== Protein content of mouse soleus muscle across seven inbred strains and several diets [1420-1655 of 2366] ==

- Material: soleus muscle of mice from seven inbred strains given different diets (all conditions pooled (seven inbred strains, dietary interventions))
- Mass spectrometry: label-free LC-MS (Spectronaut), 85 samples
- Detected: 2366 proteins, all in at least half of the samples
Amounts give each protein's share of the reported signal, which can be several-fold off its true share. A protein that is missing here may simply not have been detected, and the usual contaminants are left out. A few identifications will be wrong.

[Pyruvate dehydrogenase (acetyl-transferring)] kinase isozyme 1, mitochondrial (Pdk1): 10 ppm, found in 78 of 85; Sorting nexin-5 (Snx5): 10 ppm, found in 81 of 85; Junctophilin-1 (Jph1): 10 ppm, found in 84 of 85; Small nuclear ribonucleoprotein Sm D2 (Snrpd2): 10 ppm, found in 80 of 85; Inositol polyphosphate 1-phosphatase (Inpp1): 10 ppm; S-adenosylmethionine synthase isoform type-2 (Mat2a): 10 ppm; Heat shock 70 kDa protein 1A (Hspa1a): 10 ppm, found in 76 of 85; Hippocalcin-like protein 1 (Hpcal1): 10 ppm; Phospholipid hydroperoxide glutathione peroxidase GPX4 (Gpx4): 10 ppm, found in 84 of 85; Cullin-associated NEDD8-dissociated protein 2 (Cand2): 10 ppm; Inter-alpha-trypsin inhibitor heavy chain H1 (Itih1): 10 ppm; BolA-like protein 2 (Bola2): 10 ppm, found in 78 of 85; Synaptosomal-associated protein 29 (Snap29): 10 ppm; Aminoacyl tRNA synthase complex-interacting multifunctional protein 1 (Aimp1): 10 ppm, found in 80 of 85.
Short/branched chain specific acyl-CoA dehydrogenase, mitochondrial (Acadsb): 10 ppm, found in 84 of 85; C-1-tetrahydrofolate synthase, cytoplasmic (Mthfd1): 10 ppm; Ras-related protein Ral-B (Ralb): 10 ppm, found in 84 of 85; Phospholipid phosphatase 3 (Plpp3): 10 ppm, found in 77 of 85; Corrinoid adenosyltransferase MMAB (Mmab): 10 ppm, found in 81 of 85; Copine-3 (Cpne3): 10 ppm, found in 77 of 85; Leucyl-cystinyl aminopeptidase (Lnpep): 10 ppm; Elongin-C (Eloc): 10 ppm; Sorbin and SH3 domain-containing protein 2 (Sorbs2): 10 ppm, found in 78 of 85; Eukaryotic translation initiation factor 5 (Eif5): 10 ppm; Proteasome subunit beta type-7 (Psmb7): 10 ppm, found in 72 of 85; Procollagen C-endopeptidase enhancer 1 (Pcolce): 10 ppm, found in 76 of 85; Transmembrane protein 43 (Tmem43): 10 ppm; Complement component C9 (C9): 9.9 ppm.
Apolipoprotein D (Apod): 9.9 ppm, found in 65 of 85; V-type proton ATPase subunit B, brain isoform (Atp6v1b2): 9.9 ppm, found in 76 of 85; Voltage-dependent L-type calcium channel subunit alpha-1S (Cacna1s): 9.9 ppm, found in 74 of 85; 1-acylglycerol-3-phosphate O-acyltransferase ABHD5 (Abhd5): 9.9 ppm, found in 84 of 85; Phytanoyl-CoA dioxygenase domain-containing protein 1 (Phyhd1): 9.8 ppm, found in 83 of 85; ATP-citrate synthase (Acly): 9.8 ppm, found in 84 of 85; Ras-related protein Ral-A (Rala): 9.8 ppm, found in 66 of 85; Cytoplasmic dynein 1 heavy chain 1 (Dync1h1): 9.8 ppm, found in 84 of 85; Arsenite methyltransferase (As3mt): 9.8 ppm, found in 83 of 85; Enoyl-[acyl-carrier-protein] reductase, mitochondrial (Mecr): 9.8 ppm, found in 76 of 85; Eukaryotic translation initiation factor 2 subunit 1 (Eif2s1): 9.8 ppm; Guanine nucleotide-binding protein G(I)/G(S)/G(O) subunit gamma-5 (Gng5): 9.8 ppm, found in 72 of 85; ADP-ribosylation factor GTPase-activating protein 2 (Arfgap2): 9.7 ppm, found in 81 of 85; TP53-regulated inhibitor of apoptosis 1 (Triap1): 9.7 ppm, found in 82 of 85.
Small VCP/p97-interacting protein (Svip): 9.7 ppm, found in 66 of 85; Methyltransferase-like 26 (Mettl26): 9.7 ppm, found in 71 of 85; Platelet endothelial cell adhesion molecule (Pecam1): 9.7 ppm, found in 82 of 85; Complement C4-B (C4b): 9.7 ppm, found in 84 of 85; Reticulophagy regulator 1 (Retreg1): 9.7 ppm, found in 83 of 85; Large ribosomal subunit protein mL62 (Mrpl58): 9.7 ppm, found in 62 of 85; Scaffold protein ILK (Ilk): 9.7 ppm, found in 83 of 85; Mitogen-activated protein kinase 3 (Mapk3): 9.6 ppm, found in 62 of 85; LRP chaperone MESD (Mesd): 9.6 ppm; Small COPII coat GTPase SAR1B (Sar1b): 9.6 ppm, found in 76 of 85; Macrosialin (Cd68): 9.6 ppm, found in 47 of 85; Syntaxin-binding protein 1 (Stxbp1): 9.6 ppm, found in 54 of 85; Mitogen-activated protein kinase 14 (Mapk14): 9.6 ppm; Ras-related protein Rab-5A (Rab5a): 9.6 ppm, found in 59 of 85.
Fibulin-2 (Fbln2): 9.5 ppm, found in 83 of 85; Enhancer of rudimentary homolog (Erh): 9.5 ppm, found in 78 of 85; Microtubule-associated protein RP/EB family member 1 (Mapre1): 9.5 ppm, found in 60 of 85; Toll-interacting protein (Tollip): 9.5 ppm, found in 81 of 85; Ubiquinone biosynthesis O-methyltransferase, mitochondrial (Coq3): 9.5 ppm, found in 79 of 85; Glutathione S-transferase theta-1 (Gstt1): 9.4 ppm, found in 84 of 85; Pterin-4-alpha-carbinolamine dehydratase 2 (Pcbd2): 9.4 ppm, found in 54 of 85; N-acylethanolamine-hydrolyzing acid amidase (Naaa): 9.4 ppm, found in 81 of 85; AP-2 complex subunit alpha-2 (Ap2a2): 9.4 ppm, found in 84 of 85; Sorbitol dehydrogenase (Sord): 9.4 ppm, found in 83 of 85; Vigilin (Hdlbp): 9.4 ppm, found in 76 of 85; Polyglutamine-binding protein 1 (Pqbp1): 9.4 ppm, found in 66 of 85; Lymphocyte-specific protein 1 (Lsp1): 9.4 ppm, found in 84 of 85; Hydroxyacid-oxoacid transhydrogenase, mitochondrial (Adhfe1): 9.4 ppm, found in 78 of 85.
Proteasome activator complex subunit 2 (Psme2): 9.3 ppm, found in 80 of 85; Biorientation of chromosomes in cell division protein 1 (Bod1): 9.3 ppm, found in 55 of 85; GTPase IMAP family member 4 (Gimap4): 9.3 ppm, found in 74 of 85; Activated RNA polymerase II transcriptional coactivator p15 (Sub1): 9.3 ppm, found in 61 of 85; Methionine aminopeptidase 2 (Metap2): 9.3 ppm; Large ribosomal subunit protein uL6 (Rpl9): 9.2 ppm, found in 80 of 85; UDP-glucose 6-dehydrogenase (Ugdh): 9.2 ppm, found in 84 of 85; Fumarylacetoacetase (Fah): 9.2 ppm, found in 75 of 85; Platelet-activating factor acetylhydrolase IB subunit beta (Pafah1b1): 9.2 ppm, found in 84 of 85; Ubiquitin-like-conjugating enzyme ATG3 (Atg3): 9.2 ppm, found in 84 of 85; Protein phosphatase 1 regulatory subunit 12A (Ppp1r12a): 9.2 ppm, found in 79 of 85; Matrix-remodeling-associated protein 7 (Mxra7): 9.1 ppm, found in 83 of 85; 26S proteasome non-ATPase regulatory subunit 5 (Psmd5): 9.1 ppm; Protein lin-7 homolog C (Lin7c): 9.1 ppm, found in 70 of 85.
Large ribosomal subunit protein eL36 (Rpl36): 9.1 ppm, found in 55 of 85; Importin-5 (Ipo5): 9.1 ppm; Protein ARK2N (Ark2n): 9.1 ppm, found in 72 of 85; Endophilin-B1 (Sh3glb1): 9.1 ppm, found in 80 of 85; NADPH--cytochrome P450 reductase (Por): 9.1 ppm, found in 77 of 85; RNA-binding protein 8A (Rbm8a): 9 ppm, found in 82 of 85; Polyadenylate-binding protein 1 (Pabpc1): 9 ppm, found in 84 of 85; Myosin regulatory light chain 10 (Myl10): 9 ppm, found in 83 of 85; Spermidine synthase (Srm): 9 ppm, found in 76 of 85; Ubiquitin-related modifier 1 (Urm1): 9 ppm; Large ribosomal subunit protein uL18 (Rpl5): 9 ppm, found in 80 of 85; N-acetyl-D-glucosamine kinase (Nagk): 9 ppm; Serine/threonine-protein phosphatase 2A 55 kDa regulatory subunit B alpha isoform (Ppp2r2a): 8.9 ppm; Leucine-rich PPR motif-containing protein, mitochondrial (Lrpprc): 8.9 ppm.
Mitogen-activated protein kinase kinase kinase 20 (Map3k20): 8.9 ppm, found in 84 of 85; Aspartoacylase (Aspa): 8.8 ppm, found in 78 of 85; Ras-related protein Rap-2c (Rap2c): 8.8 ppm; Large ribosomal subunit protein eL30 (Rpl30): 8.8 ppm, found in 73 of 85; Heat shock-related 70 kDa protein 2 (Hspa2): 8.8 ppm, found in 80 of 85; TSC22 domain family protein 1 (Tsc22d1): 8.8 ppm, found in 83 of 85; Large ribosomal subunit protein uL14 (Rpl23): 8.8 ppm, found in 82 of 85; Nuclear ubiquitous casein and cyclin-dependent kinase substrate 1 (Nucks1): 8.8 ppm, found in 49 of 85; Cytoplasmic dynein 1 intermediate chain 2 (Dync1i2): 8.7 ppm, found in 84 of 85; Metalloreductase STEAP4 (Steap4): 8.7 ppm, found in 80 of 85; Coronin-1A (Coro1a): 8.7 ppm, found in 82 of 85; Cyclic AMP-responsive element-binding protein 1 (Creb1): 8.7 ppm, found in 82 of 85; Glucose-6-phosphate 1-dehydrogenase X (G6pdx): 8.7 ppm, found in 81 of 85; Choline-phosphate cytidylyltransferase A (Pcyt1a): 8.7 ppm.
Mitochondrial-processing peptidase subunit beta (Pmpcb): 8.7 ppm, found in 84 of 85; T-complex protein 1 subunit epsilon (Cct5): 8.7 ppm, found in 82 of 85; Nuclear pore glycoprotein p62 (Nup62): 8.6 ppm; Amino acid transporter heavy chain SLC3A2 (Slc3a2): 8.6 ppm, found in 84 of 85; Electron transfer flavoprotein regulatory factor 1 (Etfrf1): 8.6 ppm, found in 74 of 85; Vacuolar protein sorting-associated protein 29 (Vps29): 8.6 ppm, found in 84 of 85; C-terminal-binding protein 1 (Ctbp1): 8.6 ppm, found in 82 of 85; Transformer-2 protein homolog beta (Tra2b): 8.5 ppm, found in 59 of 85; Protein NDRG1 (Ndrg1): 8.4 ppm, found in 83 of 85; Tripartite motif-containing protein 54 (Trim54): 8.4 ppm, found in 80 of 85; EGF-containing fibulin-like extracellular matrix protein 1 (Efemp1): 8.4 ppm, found in 77 of 85; Ubiquitin-conjugating enzyme E2 R2 (Ube2r2): 8.4 ppm, found in 83 of 85; Casein kinase II subunit beta (Csnk2b): 8.4 ppm, found in 82 of 85; General vesicular transport factor p115 (Uso1): 8.4 ppm, found in 82 of 85.
Hsp90 co-chaperone Cdc37 (Cdc37): 8.4 ppm, found in 70 of 85; Major urinary protein 20 (Mup20): 8.4 ppm, found in 54 of 85; Aldehyde dehydrogenase, cytosolic 1 (Aldh1a7/Aldh1a1): 8.4 ppm, found in 75 of 85; Pre-rRNA-processing protein TSR2 homolog (Tsr2): 8.3 ppm, found in 63 of 85; Serine/threonine-protein phosphatase PP1-beta catalytic subunit (Ppp1cb): 8.3 ppm, found in 81 of 85; Protein PET117 homolog, mitochondrial (Pet117): 8.3 ppm; Cdc42 effector protein 4 (Cdc42ep4): 8.3 ppm, found in 82 of 85; SH3 domain-containing kinase-binding protein 1 (Sh3kbp1): 8.3 ppm, found in 73 of 85; Hydroxymethylglutaryl-CoA lyase, mitochondrial (Hmgcl): 8.3 ppm, found in 71 of 85; T-complex protein 1 subunit delta (Cct4): 8.3 ppm, found in 81 of 85; Heat shock 70 kDa protein 12A (Hspa12a): 8.2 ppm, found in 81 of 85; DDRGK domain-containing protein 1 (Ddrgk1): 8.2 ppm, found in 81 of 85; Epoxide hydrolase 1 (Ephx1): 8.2 ppm, found in 83 of 85; UPF0449 protein C19orf25 homolog (Q9D7E4): 8.2 ppm, found in 84 of 85.
Ras-related protein Rap-1b (Rap1b): 8.1 ppm, found in 49 of 85; Transcription and mRNA export factor ENY2 (Eny2): 8.1 ppm, found in 62 of 85; Vesicle-fusing ATPase (Nsf): 8.1 ppm, found in 60 of 85; COP9 signalosome complex subunit 4 (Cops4): 8.1 ppm, found in 75 of 85; Heterogeneous nuclear ribonucleoprotein L (Hnrnpl): 8.1 ppm, found in 81 of 85; Dolichyl-diphosphooligosaccharide--protein glycosyltransferase subunit 1 (Rpn1): 8.1 ppm, found in 84 of 85; Eukaryotic translation initiation factor 3 subunit G (Eif3g): 8.1 ppm, found in 74 of 85; Protein SGT1 homolog (Sugt1): 8 ppm; Myomesin-3 (Myom3): 8 ppm, found in 84 of 85; Myosin-11 (Myh11): 8 ppm, found in 82 of 85; Large ribosomal subunit protein eL24 (Rpl24): 8 ppm; Collagen alpha-1(II) chain (Col2a1): 8 ppm, found in 62 of 85; Long-chain fatty acid transport protein 1 (Slc27a1): 8 ppm, found in 83 of 85; Ubiquitin-like protein ISG15 (Isg15): 7.9 ppm, found in 51 of 85.
ADP-ribosylhydrolase ARH3 (Adprs): 7.9 ppm, found in 68 of 85; Prenylcysteine oxidase 1 (Pcyox1): 7.9 ppm; ELAV-like protein 1 (Elavl1): 7.9 ppm, found in 75 of 85; Nestin (Nes): 7.9 ppm; Protein Niban 1 (Niban1): 7.9 ppm, found in 81 of 85; Sulfhydryl oxidase 1 (Qsox1): 7.9 ppm, found in 81 of 85; Adenylyl cyclase-associated protein 1 (Cap1): 7.9 ppm; C-type lectin domain family 10 member A (Clec10a): 7.9 ppm, found in 79 of 85; DnaJ homolog subfamily A member 3, mitochondrial (Dnaja3): 7.9 ppm, found in 75 of 85; Transmembrane emp24 domain-containing protein 9 (Tmed9): 7.8 ppm, found in 62 of 85; Peripherin (Prph): 7.8 ppm, found in 72 of 85; Small ribosomal subunit protein uS8 (Rps15a): 7.8 ppm, found in 79 of 85; Bis(5'-nucleosyl)-tetraphosphatase [asymmetrical] (Nudt2): 7.8 ppm, found in 75 of 85; Putative hydroxypyruvate isomerase (Hyi): 7.8 ppm, found in 59 of 85.
Zinc finger CCCH domain-containing protein 15 (Zc3h15): 7.8 ppm, found in 80 of 85; UPF0690 protein C1orf52 homolog (Q9CWU4): 7.8 ppm, found in 54 of 85; Na(+)/H(+) exchange regulatory cofactor NHE-RF1 (Nherf1): 7.8 ppm, found in 75 of 85; Muscleblind-like protein 1 (Mbnl1): 7.8 ppm, found in 57 of 85; Haloacid dehalogenase-like hydrolase domain-containing 5 (Hdhd5): 7.8 ppm, found in 81 of 85; Neurofilament heavy polypeptide (Nefh): 7.7 ppm, found in 55 of 85; Small acidic protein (Smap): 7.7 ppm, found in 82 of 85; Lipoma-preferred partner homolog (Lpp): 7.7 ppm, found in 67 of 85; Perilipin-5 (Plin5): 7.7 ppm, found in 76 of 85; UDP-glucose:glycoprotein glucosyltransferase 1 (Uggt1): 7.7 ppm, found in 84 of 85; Selenide, water dikinase 1 (Sephs1): 7.7 ppm, found in 84 of 85; Tripeptidyl-peptidase 2 (Tpp2): 7.7 ppm, found in 73 of 85; N-acetylneuraminate lyase (Npl): 7.6 ppm, found in 73 of 85; Small nuclear ribonucleoprotein Sm D3 (Snrpd3): 7.6 ppm, found in 84 of 85.
ATP-dependent RNA helicase DDX1 (Ddx1): 7.6 ppm; Spermine synthase (Sms): 7.6 ppm, found in 71 of 85; C4b-binding protein (C4bpa): 7.6 ppm, found in 70 of 85; Phosphopentomutase (Pgm2): 7.6 ppm, found in 71 of 85; Medium-chain acyl-CoA ligase ACSF2, mitochondrial (Acsf2): 7.5 ppm, found in 80 of 85; Mitochondrial-processing peptidase subunit alpha (Pmpca): 7.5 ppm, found in 79 of 85; T-complex protein 1 subunit alpha (Tcp1): 7.5 ppm; Leukemia inhibitory factor receptor (Lifr): 7.5 ppm, found in 83 of 85; Small ribosomal subunit protein uS19 (Rps15): 7.5 ppm, found in 59 of 85; Single-stranded DNA-binding protein, mitochondrial (Ssbp1): 7.5 ppm, found in 74 of 85; ADP-ribosylhydrolase ARH1 (Adprh): 7.5 ppm, found in 73 of 85; Large ribosomal subunit protein eL15 (Rpl15): 7.5 ppm, found in 77 of 85; Alpha-parvin (Parva): 7.5 ppm, found in 83 of 85; Septin-8 (Septin8): 7.5 ppm.
E3 ubiquitin-protein ligase RNF126 (Rnf126): 7.4 ppm, found in 63 of 85; Fermitin family homolog 2 (Fermt2): 7.4 ppm, found in 74 of 85; Jupiter microtubule associated homolog 2 (Jpt2): 7.4 ppm, found in 82 of 85; RNA transcription, translation and transport factor protein (RTRAF): 7.4 ppm, found in 77 of 85; CD63 antigen (Cd63): 7.4 ppm, found in 84 of 85; Ubiquitin-associated domain-containing protein 1 (Ubac1): 7.4 ppm, found in 84 of 85; Integrin alpha-5 (Itga5): 7.4 ppm, found in 76 of 85; 2-methoxy-6-polyprenyl-1,4-benzoquinol methylase, mitochondrial (Coq5): 7.4 ppm, found in 77 of 85; Heterogeneous nuclear ribonucleoprotein Q (Syncrip): 7.4 ppm, found in 79 of 85; Latexin (Lxn): 7.4 ppm, found in 79 of 85; SLAIN motif-containing protein 2 (Slain2): 7.3 ppm, found in 83 of 85; Protein phosphatase 1 regulatory subunit 27 (Ppp1r27): 7.3 ppm; Tubulin beta-4A chain (Tubb4a): 7.3 ppm, found in 46 of 85; TOM1-like protein 2 (Tom1l2): 7.3 ppm, found in 80 of 85.
Eukaryotic translation initiation factor 4E (Eif4e): 7.3 ppm, found in 74 of 85; Chromobox protein homolog 1 (Cbx1): 7.3 ppm, found in 74 of 85; C-type mannose receptor 2 (Mrc2): 7.2 ppm, found in 70 of 85; 14-3-3 protein sigma (Sfn): 7.2 ppm, found in 63 of 85; Phosphatidylinositol-binding clathrin assembly protein (Picalm): 7.2 ppm, found in 84 of 85; 26S proteasome regulatory subunit 10B (Psmc6): 7.2 ppm; SH3 and cysteine-rich domain-containing protein 3 (Stac3): 7.2 ppm, found in 70 of 85; AP-2 complex subunit beta (Ap2b1): 7.2 ppm, found in 81 of 85; Small nuclear ribonucleoprotein-associated protein B (Snrpb/Snrpn): 7.1 ppm, found in 77 of 85; Epiplakin (Eppk1/Plec): 7.1 ppm; Protein phosphatase methylesterase 1 (Ppme1): 7.1 ppm, found in 82 of 85; 5-oxoprolinase (Oplah): 7.1 ppm; AP-1 complex subunit beta-1 (Ap1b1): 7.1 ppm, found in 81 of 85; Coiled-coil domain-containing protein 90B, mitochondrial (Ccdc90b): 7.1 ppm, found in 75 of 85.
m7GpppX diphosphatase (Dcps): 7.1 ppm; LIM zinc-binding domain-containing Nebulette (Nebl): 7 ppm, found in 65 of 85; 26S proteasome regulatory subunit 7 (Psmc2): 7 ppm, found in 84 of 85; Rho GTPase-activating protein 1 (Arhgap1): 7 ppm, found in 80 of 85; Intercellular adhesion molecule 1 (Icam1): 7 ppm, found in 81 of 85; Beta-synuclein (Sncb): 7 ppm, found in 54 of 85; Spectrin beta chain, erythrocytic (Sptb): 7 ppm; Coiled-coil-helix-coiled-coil-helix domain-containing protein 7 (Chchd7): 7 ppm, found in 79 of 85; Alpha-actinin-1 (Actn1): 7 ppm, found in 84 of 85; Sorting nexin-1 (Snx1): 7 ppm, found in 81 of 85; NHP2-like protein 1 (Snu13): 6.9 ppm, found in 71 of 85; 2',3'-cyclic-nucleotide 3'-phosphodiesterase (Cnp): 6.9 ppm, found in 61 of 85.